Title: Zinc finger protein 268 (ZNF268), Homo sapiens [Q14587]

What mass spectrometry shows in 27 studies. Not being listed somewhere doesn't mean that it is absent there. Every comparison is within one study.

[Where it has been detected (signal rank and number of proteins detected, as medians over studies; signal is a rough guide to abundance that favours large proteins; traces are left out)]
  vertebral bone marrow: #140 of 760 (1 study)
  esophagus: #2800 of 6000 (1 study)
  Merkel cell carcinoma xenograft tumor (Homo sapiens with Mus musculus): #4100 of 11000 (1 study)
  induced pluripotent stem cells: #4600 of 7900 (6 studies, 3500 to 5100)
  HEK293T cells: #4400 of 7200 (2 studies, 3400 to 5500)
  Flp-In T-REx 293 cells: #5600 of 8300 (1 study)
  D283 Med cells: #6300 of 9600 (1 study)
  MCF7 cells: #6100 of 8900 (1 study)
  prostate cancer cells: #6700 of 9600 (1 study)

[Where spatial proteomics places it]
  nucleus: NCI-H1975 cells, NCI-H2009 cells

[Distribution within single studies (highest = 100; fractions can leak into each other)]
  RPMI-8402 cells 100, COG-LL-319h cells 97, COG-LL-332h cells 85, 380 cells 76, down to HPB-ALL cells 23
  fractions of neural stem cells: nucleus 100, whole 52, cytosol 41

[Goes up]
  cultured human cells; covalent PIN1 inhibitor CL71 vs DMSO: 1.4× (n=2)
  human HFFF-TERT fibroblasts; MG132 (from 2 h after infection) vs no MG132, in vaccinia virus infection at 12 h: 1.6× (n=3)
  human induced pluripotent stem cells 201B7 vs human dermal fibroblasts HDF1388 in culture; iPSC 201B7 vs parental dermal fibroblasts: quantified only in iPSC (n=3)
  laser-microdissected cells from FFPE lymph node tissue of a patient with composite lymphoma; classical Hodgkin lymphoma cells vs germinal centre B cells: 3.1× (n=4, technical repeats)
  laser-microdissected cells from FFPE lymph node tissue of a patient with composite lymphoma; classical Hodgkin lymphoma cells vs small lymphocytic lymphoma cells: 2.3× (n=4, technical repeats)
  human U251 glioblastoma cells under continuous temozolomide treatment; temozolomide for 3 days vs untreated: 3.4× (n=5)
  human U251 glioblastoma cells under continuous temozolomide treatment; temozolomide for 6 days vs untreated: 5.9× (n=5)
  human U251 glioblastoma cells under continuous temozolomide treatment; temozolomide for 10 days vs untreated: 4.1× (n=5)

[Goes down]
  primary B cells isolated from human peripheral blood and cultured; EBV infection (2 days) vs uninfected: 1.4× (n=3)
  primary B cells isolated from human peripheral blood and cultured; EBV infection (4 days) vs uninfected: 2.8× (n=3)
  primary B cells isolated from human peripheral blood and cultured; EBV infection (7 days) vs uninfected: 3.1× (n=3)
  primary B cells isolated from human peripheral blood and cultured; EBV infection (14 days) vs uninfected: 3.1× (n=3)
  primary B cells isolated from human peripheral blood and cultured; EBV infection (28 days) vs uninfected: 3.3× (n=3)
  human HEK293T cells; MG132 vs DMSO in cysteine-free medium: 1.6× (n=4)
  induced hepatocytes differentiated from human iPSCs in culture vs human induced pluripotent stem cells; induced hepatocytes vs iPSCs, both control: quantified only in iPSC control (n=5)
  human induced pluripotent stem cells differentiated into keratinocytes in culture; day 17 of differentiation vs day 0: 3× (n=5)
  human KOLF2.1J iPSCs differentiated into neurons in culture; day 3 of neuronal differentiation vs undifferentiated iPSCs: 1.7× (n=5)
  human KOLF2.1J iPSCs differentiated into neurons in culture; day 7 of neuronal differentiation vs undifferentiated iPSCs: 1.7× (n=5)
  human KOLF2.1J iPSCs differentiated into neurons in culture; day 10 of neuronal differentiation vs undifferentiated iPSCs: 3.3× (n=5)
  human KOLF2.1J iPSCs differentiated into neurons in culture; day 14 of neuronal differentiation vs undifferentiated iPSCs: 5.3× (n=5); this study has 2 more such comparisons
  human Ff-I01 iPSCs differentiated into hepatocyte-like cells in 2D culture; day 4 of differentiation vs day 0 iPSCs: 1.8× (n=2)
  human Ff-I01 iPSCs differentiated into hepatocyte-like cells in 2D culture; day 7 of differentiation vs day 0 iPSCs: 2.3× (n=3)
  human Ff-I01 iPSCs differentiated into hepatocyte-like cells in 2D culture; day 9 of differentiation vs day 0 iPSCs: 2.7× (n=3)
  human Ff-I01 iPSCs differentiated into hepatocyte-like cells in 2D culture; day 11 of differentiation vs day 0 iPSCs: 3.5× (n=3); this study has 3 more such comparisons

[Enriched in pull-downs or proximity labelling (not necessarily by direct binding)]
  streptavidin pull-downs of biotinylated proteins from human HEK293T cells expressing miniTurbo fusions; MAFG miniTurbo pull-down (DMSO) vs NLS-miniTurbo control: quantified only in MAFG DMSO (n=2)
  streptavidin pull-downs of biotinylated proteins from human RKO cells expressing TurboID-TRIM52 vs streptavidin pull-downs of biotinylated proteins from human RKO cells expressing TurboID-EGFP; TurboID-TRIM52 pull-down vs TurboID-EGFP pull-down, both with epoxomicin: 3.8× (n=3)

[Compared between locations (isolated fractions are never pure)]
  human neural stem cells; nucleus vs whole cell input: 1.9× higher (n=4)
  human neural stem cells; nucleus vs cytosol: 2.4× higher (n=4)